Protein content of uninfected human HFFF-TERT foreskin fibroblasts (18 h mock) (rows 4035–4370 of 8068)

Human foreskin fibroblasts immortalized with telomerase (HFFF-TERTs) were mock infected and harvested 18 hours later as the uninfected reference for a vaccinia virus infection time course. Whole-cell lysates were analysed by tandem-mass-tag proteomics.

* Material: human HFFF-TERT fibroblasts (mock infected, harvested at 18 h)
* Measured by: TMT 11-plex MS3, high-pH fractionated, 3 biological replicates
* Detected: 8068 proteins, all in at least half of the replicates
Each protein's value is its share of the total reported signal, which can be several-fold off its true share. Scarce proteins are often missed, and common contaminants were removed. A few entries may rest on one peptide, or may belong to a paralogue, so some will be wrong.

rank,gene_name,description,share (ppm),found_in
4035,HSPA1L,Heat shock 70 kDa protein 1-like,50,3/3
4036,SERPINE1,Plasminogen activator inhibitor 1,50,3/3
4037,GTPBP10,GTP-binding protein 10,50,3/3
4038,GNB1L,Guanine nucleotide-binding protein subunit beta-like protein 1,50,3/3
4039,NDST1,Bifunctional heparan sulfate N-deacetylase/N-sulfotransferase 1,50,3/3
4040,MICOS13,MICOS complex subunit MIC13,50,3/3
4041,GPC6,Glypican-6,50,3/3
4042,FADS3,Fatty acid desaturase 3,50,3/3
4043,RPA2,Replication protein A 32 kDa subunit,50,3/3
4044,EDEM3,ER degradation-enhancing alpha-mannosidase-like protein 3,50,3/3
4045,RNF123,E3 ubiquitin-protein ligase RNF123,50,3/3
4046,SAAL1,Protein SAAL1,50,3/3
4047,TMED4,Transmembrane emp24 domain-containing protein 4,50,3/3
4048,AKAP17A,A-kinase anchor protein 17A,50,3/3
4049,RBBP9,Serine hydrolase RBBP9,50,3/3
4050,MAN1A2,"Mannosyl-oligosaccharide 1,2-alpha-mannosidase IB",50,3/3
4051,NBEA,Neurobeachin,50,3/3
4052,FAR1,Fatty acyl-CoA reductase 1,50,3/3
4053,INPP5A,Inositol polyphosphate-5-phosphatase A,50,3/3
4054,SMPD4,Sphingomyelin phosphodiesterase 4,50,3/3
4055,COPZ2,Coatomer subunit zeta-2,50,3/3
4056,IFT81,Intraflagellar transport protein 81 homolog,49,3/3
4057,ACTBL2,Beta-actin-like protein 2,49,3/3
4058,GBP2,Guanylate-binding protein 2,49,3/3
4059,INSR,Insulin receptor,49,3/3
4060,TRADD,Tumor necrosis factor receptor type 1-associated DEATH domain protein,49,3/3
4061,EPN2,Epsin-2,49,3/3
4062,MRPL48,Large ribosomal subunit protein mL48,49,3/3
4063,SFSWAP,"Splicing factor, suppressor of white-apricot homolog",49,3/3
4064,SDE2,Splicing regulator SDE2,49,3/3
4065,EHHADH,Peroxisomal bifunctional enzyme,49,3/3
4066,NFX1,Transcriptional repressor NF-X1,49,3/3
4067,SLC33A1,Acetyl-coenzyme A transporter 1,49,3/3
4068,BROX,BRO1 domain-containing protein BROX,49,3/3
4069,ZNF644,Zinc finger protein 644,49,3/3
4070,FBXL20,F-box/LRR-repeat protein 20,49,3/3
4071,COMMD10,COMM domain-containing protein 10,49,3/3
4072,ELP4,Elongator complex protein 4,49,3/3
4073,TMCO3,Transmembrane and coiled-coil domain-containing protein 3,49,3/3
4074,TRIM2,Tripartite motif-containing protein 2,49,3/3
4075,ZC3HAV1L,Zinc finger CCCH-type antiviral protein 1-like,49,3/3
4076,TRAM1,Translocating chain-associated membrane protein 1,49,3/3
4077,RAB11FIP1,Rab11 family-interacting protein 1,49,3/3
4078,RHOJ,Rho-related GTP-binding protein RhoJ,49,3/3
4079,RNGTT,mRNA-capping enzyme,49,3/3
4080,ZFAND1,AN1-type zinc finger protein 1,49,3/3
4081,PCLAF,PCNA-associated factor,49,3/3
4082,TTC13,Tetratricopeptide repeat protein 13,49,3/3
4083,PRKRIP1,PRKR-interacting protein 1,49,3/3
4084,GAS6,Growth arrest-specific protein 6,49,3/3
4085,ARAF,Serine/threonine-protein kinase A-Raf,49,3/3
4086,TMEM192,Transmembrane protein 192,49,3/3
4087,IDH3G,"Isocitrate dehydrogenase [NAD] subunit gamma, mitochondrial",49,3/3
4088,AUP1,Lipid droplet-regulating VLDL assembly factor AUP1,49,3/3
4089,BOLA2,BolA-like protein 2,49,3/3
4090,ACADS,"Short-chain specific acyl-CoA dehydrogenase, mitochondrial",49,3/3
4091,PEX3,Peroxisomal biogenesis factor 3,49,3/3
4092,LCLAT1,Lysocardiolipin acyltransferase 1,49,3/3
4093,RPL37,Large ribosomal subunit protein eL37,49,3/3
4094,PLEKHM2,Pleckstrin homology domain-containing family M member 2,49,3/3
4095,GALNT7,N-acetylgalactosaminyltransferase 7,49,3/3
4096,ADPRS,ADP-ribosylhydrolase ARH3,49,3/3
4097,MRPS34,Small ribosomal subunit protein mS34,49,3/3
4098,TRAPPC10,Trafficking protein particle complex subunit 10,49,3/3
4099,TGFBRAP1,Transforming growth factor-beta receptor-associated protein 1,49,3/3
4100,MCM8,DNA helicase MCM8,49,3/3
4101,LGALS8,Galectin-8,48,3/3
4102,ZNF516,Zinc finger protein 516,48,3/3
4103,NHP2,H/ACA ribonucleoprotein complex subunit 2,48,3/3
4104,KIN,DNA/RNA-binding protein KIN17,48,3/3
4105,MLKL,Mixed lineage kinase domain-like protein,48,3/3
4106,PALS2,Protein PALS2,48,3/3
4107,KIAA1191,Putative monooxygenase p33MONOX,48,3/3
4108,PIK3CA,"Phosphatidylinositol 4,5-bisphosphate 3-kinase catalytic subunit alpha isoform",48,3/3
4109,FBXO9,F-box only protein 9,48,3/3
4110,PRKAB1,5'-AMP-activated protein kinase subunit beta-1,48,3/3
4111,SMG9,Nonsense-mediated mRNA decay factor SMG9,48,3/3
4112,PUM2,Pumilio homolog 2,48,3/3
4113,POLR1C,DNA-directed RNA polymerases I and III subunit RPAC1,48,3/3
4114,TENM2,Teneurin-2,48,3/3
4115,LZTFL1,Leucine zipper transcription factor-like protein 1,48,3/3
4116,OTUD7B,OTU domain-containing protein 7B,48,3/3
4117,MSRA,Mitochondrial peptide methionine sulfoxide reductase,48,3/3
4118,TFPI,Tissue factor pathway inhibitor,48,3/3
4119,NCAPG2,Condensin-2 complex subunit G2,48,3/3
4120,PPP6R2,Serine/threonine-protein phosphatase 6 regulatory subunit 2,48,3/3
4121,MRPS12,Small ribosomal subunit protein uS12m,48,3/3
4122,WDR18,WD repeat-containing protein 18,48,3/3
4123,SCO1,"Protein SCO1 homolog, mitochondrial",48,3/3
4124,COX7C,"Cytochrome c oxidase subunit 7C, mitochondrial",48,3/3
4125,DNAJC5,DnaJ homolog subfamily C member 5,48,3/3
4126,PLEKHF2,Pleckstrin homology domain-containing family F member 2,48,3/3
4127,RDH14,Retinol dehydrogenase 14,48,3/3
4128,LSM7,U6 snRNA-associated Sm-like protein LSm7,48,3/3
4129,AGFG2,Arf-GAP domain and FG repeat-containing protein 2,48,3/3
4130,GGPS1,Geranylgeranyl pyrophosphate synthase,48,3/3
4131,CCNT1,Cyclin-T1,48,3/3
4132,POLR1B,DNA-directed RNA polymerase I subunit RPA2,48,3/3
4133,RBM15B,Putative RNA-binding protein 15B,48,3/3
4134,SH3RF1,E3 ubiquitin-protein ligase SH3RF1,48,3/3
4135,NDUFA2,NADH dehydrogenase [ubiquinone] 1 alpha subcomplex subunit 2,48,3/3
4136,AMOTL2,Angiomotin-like protein 2,48,3/3
4137,CCDC137,Coiled-coil domain-containing protein 137,48,3/3
4138,NQO2,Ribosyldihydronicotinamide dehydrogenase [quinone],48,3/3
4139,QTRT1,Queuine tRNA-ribosyltransferase catalytic subunit 1,48,3/3
4140,PARD3B,Partitioning defective 3 homolog B,48,3/3
4141,NDUFS6,"NADH dehydrogenase [ubiquinone] iron-sulfur protein 6, mitochondrial",48,3/3
4142,CCDC12,Coiled-coil domain-containing protein 12,48,3/3
4143,TDRD3,Tudor domain-containing protein 3,48,3/3
4144,GALNT1,Polypeptide N-acetylgalactosaminyltransferase 1,48,3/3
4145,NDUFB9,NADH dehydrogenase [ubiquinone] 1 beta subcomplex subunit 9,48,3/3
4146,BACC1,BPTF-associated chromatin complex component 1,48,3/3
4147,GGCX,Vitamin K-dependent gamma-carboxylase,48,3/3
4148,TBRG4,FAST kinase domain-containing protein 4,48,3/3
4149,MRPS30,Large ribosomal subunit protein mL65,48,3/3
4150,SGPP1,Sphingosine-1-phosphate phosphatase 1,48,3/3
4151,TAB1,TGF-beta-activated kinase 1 and MAP3K7-binding protein 1,48,3/3
4152,DYNC2H1,Cytoplasmic dynein 2 heavy chain 1,47,3/3
4153,SMN1,Survival motor neuron protein,47,3/3
4154,DNAJB6,DnaJ homolog subfamily B member 6,47,3/3
4155,CABIN1,Calcineurin-binding protein cabin-1,47,3/3
4156,ELMOD2,ELMO domain-containing protein 2,47,3/3
4157,TRAPPC3,Trafficking protein particle complex subunit 3,47,3/3
4158,NPHP3,Nephrocystin-3,47,3/3
4159,GALC,Galactocerebrosidase,47,3/3
4160,KAT8,Histone acetyltransferase KAT8,47,3/3
4161,TAF2,Transcription initiation factor TFIID subunit 2,47,3/3
4162,DHTKD1,2-oxoadipate dehydrogenase complex component E1,47,3/3
4163,RGS10,Regulator of G-protein signaling 10,47,3/3
4164,TRERF1,Transcriptional-regulating factor 1,47,3/3
4165,ERBB2,Receptor tyrosine-protein kinase erbB-2,47,3/3
4166,STAMBP,STAM-binding protein,47,3/3
4167,MRRF,"Ribosome-recycling factor, mitochondrial",47,3/3
4168,MYD88,Myeloid differentiation primary response protein MyD88,47,3/3
4169,CARS2,"Probable cysteine--tRNA ligase, mitochondrial",47,3/3
4170,JAM3,Junctional adhesion molecule C,47,3/3
4171,ACAP3,"Arf-GAP with coiled-coil, ANK repeat and PH domain-containing protein 3",47,3/3
4172,FOXK2,Forkhead box protein K2,47,3/3
4173,AAMP,Angio-associated migratory cell protein,47,3/3
4174,SZRD1,SUZ RNA-binding domain-containing,47,3/3
4175,ELL,RNA polymerase II elongation factor ELL,47,3/3
4176,FAM177A1,Protein FAM177A1,47,3/3
4177,URB2,Unhealthy ribosome biogenesis protein 2 homolog,47,3/3
4178,BCKDHA,"2-oxoisovalerate dehydrogenase subunit alpha, mitochondrial",47,3/3
4179,MTMR10,Myotubularin-related protein 10,47,3/3
4180,STMN4,Stathmin-4,47,3/3
4181,CDKN2C,Cyclin-dependent kinase 4 inhibitor C,47,3/3
4182,TBC1D24,TBC1 domain family member 24,47,3/3
4183,DCAF1,DDB1- and CUL4-associated factor 1,47,3/3
4184,TMA16,Translation machinery-associated protein 16,47,3/3
4185,ANAPC16,Anaphase-promoting complex subunit 16,47,3/3
4186,MINPP1,Multiple inositol polyphosphate phosphatase 1,47,3/3
4187,SLC1A4,Neutral amino acid transporter A,47,3/3
4188,GHITM,Growth hormone-inducible transmembrane protein,47,3/3
4189,ZNF143,Zinc finger protein 143,47,3/3
4190,CASP4,Caspase-4,47,3/3
4191,DENND5A,DENN domain-containing protein 5A,47,3/3
4192,JMY,Junction-mediating and -regulatory protein,47,3/3
4193,ABHD16A,Phosphatidylserine lipase ABHD16A,47,3/3
4194,PAXX,Protein PAXX,47,3/3
4195,PI4KB,Phosphatidylinositol 4-kinase beta,47,3/3
4196,MPG,DNA-3-methyladenine glycosylase,47,3/3
4197,CALCOCO1,Calcium-binding and coiled-coil domain-containing protein 1,47,3/3
4198,ATG3,Ubiquitin-like-conjugating enzyme ATG3,47,3/3
4199,XXYLT1,Xyloside xylosyltransferase 1,47,3/3
4200,AP4E1,AP-4 complex subunit epsilon-1,47,3/3
4201,HMGN1,Non-histone chromosomal protein HMG-14,47,3/3
4202,ZBTB38,Zinc finger and BTB domain-containing protein 38,47,3/3
4203,DPY19L1,Protein C-mannosyl-transferase DPY19L1,47,3/3
4204,NSMCE3,Non-structural maintenance of chromosomes element 3 homolog,47,3/3
4205,ECT2,Protein ECT2,47,3/3
4206,PSMG1,Proteasome assembly chaperone 1,47,3/3
4207,LTV1,Protein LTV1 homolog,47,3/3
4208,ZNF384,Zinc finger protein 384,47,3/3
4209,NRAS,GTPase NRas,47,3/3
4210,EMSY,BRCA2-interacting transcriptional repressor EMSY,47,3/3
4211,TRIM4,E3 ubiquitin-protein ligase TRIM4,47,3/3
4212,TSN,Translin,47,3/3
4213,WDFY3,WD repeat and FYVE domain-containing protein 3,47,3/3
4214,RFLNB,Refilin-B,46,3/3
4215,RPL7L1,Ribosomal protein uL30-like,46,3/3
4216,MIF4GD,MIF4G domain-containing protein,46,3/3
4217,CLASRP,CLK4-associating serine/arginine rich protein,46,3/3
4218,TRIM26,Tripartite motif-containing protein 26,46,3/3
4219,LMF2,Lipase maturation factor 2,46,3/3
4220,HDAC6,Protein deacetylase HDAC6,46,3/3
4221,SORT1,Sortilin,46,3/3
4222,NELFB,Negative elongation factor B,46,3/3
4223,PDZD8,PDZ domain-containing protein 8,46,3/3
4224,HIP1R,Huntingtin-interacting protein 1-related protein,46,3/3
4225,TLR9,Toll-like receptor 9,46,3/3
4226,AARSD1,Alanyl-tRNA editing protein Aarsd1,46,3/3
4227,CANT1,Soluble calcium-activated nucleotidase 1,46,3/3
4228,SRC,Proto-oncogene tyrosine-protein kinase Src,46,3/3
4229,RAB4B,Ras-related protein Rab-4B,46,3/3
4230,CEP131,Centrosomal protein of 131 kDa,46,3/3
4231,RRP36,Ribosomal RNA processing protein 36 homolog,46,3/3
4232,NMNAT1,Nicotinamide/nicotinic acid mononucleotide adenylyltransferase 1,46,3/3
4233,FAM118B,Protein FAM118B,46,3/3
4234,TEP1,Telomerase protein component 1,46,3/3
4235,HCCS,Holocytochrome c-type synthase,46,3/3
4236,TMEM131,Transmembrane protein 131,46,3/3
4237,SNX27,Sorting nexin-27,46,3/3
4238,HPS5,BLOC-2 complex member HPS5,46,3/3
4239,RAPGEF2,Rap guanine nucleotide exchange factor 2,46,3/3
4240,CENPU,Centromere protein U,46,3/3
4241,ECI1,"Enoyl-CoA delta isomerase 1, mitochondrial",46,3/3
4242,TBC1D20,TBC1 domain family member 20,46,3/3
4243,MAEA,E3 ubiquitin-protein transferase MAEA,46,3/3
4244,SHTN1,Shootin-1,46,3/3
4245,CDK16,Cyclin-dependent kinase 16,46,3/3
4246,TTC9C,Tetratricopeptide repeat protein 9C,46,3/3
4247,ACP2,Lysosomal acid phosphatase,46,3/3
4248,NDUFA12,NADH dehydrogenase [ubiquinone] 1 alpha subcomplex subunit 12,46,3/3
4249,WRN,Bifunctional 3'-5' exonuclease/ATP-dependent helicase WRN,46,3/3
4250,RPE,Ribulose-phosphate 3-epimerase,46,3/3
4251,CHEK1,Serine/threonine-protein kinase Chk1,46,3/3
4252,ASPM,Abnormal spindle-like microcephaly-associated protein,46,3/3
4253,ATP6V0A1,V-type proton ATPase 116 kDa subunit a 1,46,3/3
4254,CSNK1G3,Casein kinase I isoform gamma-3,46,3/3
4255,GSTCD,Glutathione S-transferase C-terminal domain-containing protein,46,3/3
4256,RING1,E3 ubiquitin-protein ligase RING1,46,3/3
4257,MRPL43,Large ribosomal subunit protein mL43,45,3/3
4258,PMVK,Phosphomevalonate kinase,45,3/3
4259,B3GLCT,"Beta-1,3-glucosyltransferase",45,3/3
4260,SUMF1,Formylglycine-generating enzyme,45,3/3
4261,ATP6V1G1,V-type proton ATPase subunit G 1,45,3/3
4262,IBTK,Inhibitor of Bruton tyrosine kinase,45,3/3
4263,MRPL54,Large ribosomal subunit protein mL54,45,3/3
4264,ZNF687,Zinc finger protein 687,45,3/3
4265,DDX51,ATP-dependent RNA helicase DDX51,45,3/3
4266,TSC22D1,TSC22 domain family protein 1,45,3/3
4267,DPM1,Dolichol-phosphate mannosyltransferase subunit 1,45,3/3
4268,CEP44,Centrosomal protein of 44 kDa,45,3/3
4269,STK25,Serine/threonine-protein kinase 25,45,3/3
4270,ZNF800,Zinc finger protein 800,45,3/3
4271,COMMD1,COMM domain-containing protein 1,45,3/3
4272,SPATS2,Spermatogenesis-associated serine-rich protein 2,45,3/3
4273,NELFCD,Negative elongation factor C/D,45,3/3
4274,GAS1,Growth arrest-specific protein 1,45,3/3
4275,MAK16,Protein MAK16 homolog,45,3/3
4276,POLA2,DNA polymerase alpha subunit B,45,3/3
4277,CCNB1,G2/mitotic-specific cyclin-B1,45,3/3
4278,C1orf174,UPF0688 protein C1orf174,45,3/3
4279,NDRG3,Protein NDRG3,45,3/3
4280,MED24,Mediator of RNA polymerase II transcription subunit 24,45,3/3
4281,NPM3,Nucleoplasmin-3,45,3/3
4282,PLA2G4A,Cytosolic phospholipase A2,45,3/3
4283,OSBPL5,Oxysterol-binding protein-related protein 5,45,3/3
4284,NR2F2,COUP transcription factor 2,45,3/3
4285,KCTD10,BTB/POZ domain-containing adapter for CUL3-mediated RhoA degradation protein 3,45,3/3
4286,SNRPF,Small nuclear ribonucleoprotein F,45,3/3
4287,PITHD1,PITH domain-containing protein 1,45,3/3
4288,KDM5A,Lysine-specific demethylase 5A,45,3/3
4289,TMEM165,Putative divalent cation/proton antiporter TMEM165,45,3/3
4290,SYF2,Pre-mRNA-splicing factor SYF2,45,2/3
4291,LPIN1,Phosphatidate phosphatase LPIN1,45,3/3
4292,KIF20B,Kinesin-like protein KIF20B,45,3/3
4293,FLYWCH2,FLYWCH family member 2,45,3/3
4294,GRB10,Growth factor receptor-bound protein 10,45,3/3
4295,NUDT4,Diphosphoinositol polyphosphate phosphohydrolase 2,45,3/3
4296,CD47,Leukocyte surface antigen CD47,45,3/3
4297,TSSC4,U5 small nuclear ribonucleoprotein TSSC4,45,3/3
4298,ATL2,Atlastin-2,45,3/3
4299,HSPB6,Heat shock protein beta-6,45,3/3
4300,MARF1,Meiosis regulator and mRNA stability factor 1,45,3/3
4301,TCP11L1,T-complex protein 11-like protein 1,45,3/3
4302,PPP4R3B,Serine/threonine-protein phosphatase 4 regulatory subunit 3B,45,3/3
4303,POLR3B,DNA-directed RNA polymerase III subunit RPC2,45,3/3
4304,FAM111A,Serine protease FAM111A,45,3/3
4305,CCS,Copper chaperone for superoxide dismutase,45,3/3
4306,PTPRF,Receptor-type tyrosine-protein phosphatase F,45,3/3
4307,PRPF38A,Pre-mRNA-splicing factor 38A,45,3/3
4308,FARP2,"FERM, ARHGEF and pleckstrin domain-containing protein 2",45,3/3
4309,DIABLO,Diablo IAP-binding mitochondrial protein,45,3/3
4310,WDR41,WD repeat-containing protein 41,45,3/3
4311,WLS,Protein wntless homolog,45,3/3
4312,VAMP5,Vesicle-associated membrane protein 5,45,3/3
4313,TXLNG,Gamma-taxilin,44,3/3
4314,APIP,Methylthioribulose-1-phosphate dehydratase,44,3/3
4315,CREB1,Cyclic AMP-responsive element-binding protein 1,44,3/3
4316,DIP2C,Disco-interacting protein 2 homolog C,44,3/3
4317,WDR4,tRNA (guanine-N(7)-)-methyltransferase non-catalytic subunit WDR4,44,3/3
4318,CYBRD1,Plasma membrane ascorbate-dependent reductase CYBRD1,44,3/3
4319,MYO9A,Unconventional myosin-IXa,44,3/3
4320,ALKBH5,RNA demethylase ALKBH5,44,3/3
4321,AFTPH,Aftiphilin,44,3/3
4322,SPG7,Mitochondrial inner membrane m-AAA protease component paraplegin,44,3/3
4323,TRAPPC2L,Trafficking protein particle complex subunit 2-like protein,44,3/3
4324,TAPBP,Tapasin,44,3/3
4325,PHF23,PHD finger protein 23,44,3/3
4326,TBCK,TBC domain-containing protein kinase-like protein,44,3/3
4327,ZCCHC24,Zinc finger CCHC domain-containing protein 24,44,3/3
4328,BCL2L13,Bcl-2-like protein 13,44,3/3
4329,HOOK2,Protein Hook homolog 2,44,3/3
4330,SYTL2,Synaptotagmin-like protein 2,44,3/3
4331,TRUB1,Pseudouridylate synthase TRUB1,44,3/3
4332,ZFP91,E3 ubiquitin-protein ligase ZFP91,44,3/3
4333,TRMT2A,tRNA (uracil-5-)-methyltransferase homolog A,44,3/3
4334,BCKDHB,"2-oxoisovalerate dehydrogenase subunit beta, mitochondrial",44,3/3
4335,COMMD3,COMM domain-containing protein 3,44,3/3
4336,SHROOM2,Protein Shroom2,44,3/3
4337,BCAS3,BCAS3 microtubule associated cell migration factor,44,3/3
4338,MMAB,Corrinoid adenosyltransferase MMAB,44,3/3
4339,HIF1AN,Hypoxia-inducible factor 1-alpha inhibitor,44,3/3
4340,ISG15,Ubiquitin-like protein ISG15,44,3/3
4341,MED23,Mediator of RNA polymerase II transcription subunit 23,44,3/3
4342,ZFC3H1,Zinc finger C3H1 domain-containing protein,44,3/3
4343,DUS2,tRNA-dihydrouridine(20) synthase [NAD(P)+]-like,44,3/3
4344,EMC2,ER membrane protein complex subunit 2,44,3/3
4345,PIP4K2C,Phosphatidylinositol 5-phosphate 4-kinase type-2 gamma,44,3/3
4346,PIBF1,Progesterone-induced-blocking factor 1,44,3/3
4347,ERAL1,"GTPase Era, mitochondrial",44,3/3
4348,UFSP2,Ufm1-specific protease 2,44,3/3
4349,MMP2,72 kDa type IV collagenase,44,3/3
4350,INO80,Chromatin-remodeling ATPase INO80,44,3/3
4351,RELB,Transcription factor RelB,44,3/3
4352,NSMCE1,Non-structural maintenance of chromosomes element 1 homolog,44,3/3
4353,PPP4C,Serine/threonine-protein phosphatase 4 catalytic subunit,44,3/3
4354,WBP2,WW domain-binding protein 2,44,3/3
4355,CHAF1A,Chromatin assembly factor 1 subunit A,44,3/3
4356,RFC3,Replication factor C subunit 3,44,3/3
4357,CRTC1,CREB-regulated transcription coactivator 1,44,3/3
4358,AGPAT5,1-acyl-sn-glycerol-3-phosphate acyltransferase epsilon,44,3/3
4359,GPNMB,Transmembrane glycoprotein NMB,43,3/3
4360,DPH5,Diphthine methyl ester synthase,43,3/3
4361,MANBA,Beta-mannosidase,43,3/3
4362,TXNL4A,Thioredoxin-like protein 4A,43,3/3
4363,SF3B5,Splicing factor 3B subunit 5,43,3/3
4364,DCTN5,Dynactin subunit 5,43,3/3
4365,CAMKK2,Calcium/calmodulin-dependent protein kinase kinase 2,43,3/3
4366,REEP4,Receptor expression-enhancing protein 4,43,3/3
4367,PEX11B,Peroxisomal membrane protein 11B,43,3/3
4368,SHOC2,Leucine-rich repeat protein SHOC-2,43,3/3
4369,HELZ2,3'-5' exoribonuclease HELZ2,43,3/3
4370,NME1,Nucleoside diphosphate kinase A,43,3/3